# PACS1, Uncharacterized protein in Gallus gallus

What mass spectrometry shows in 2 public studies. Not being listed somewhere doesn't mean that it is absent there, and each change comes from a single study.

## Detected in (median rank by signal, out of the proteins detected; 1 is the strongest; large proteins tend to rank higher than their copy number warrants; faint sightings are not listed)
- midbrain — no. 1700 of 5800 (1 study)
- chondrogenic micromass culture — no. 3000 of 5900 (1 study)

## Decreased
- day 15 vs day 1 of chondrogenic culture — chondrogenic micromass cultures from chicken embryonic limb bud chondroprogenitor cells — 1.9-fold (n=3)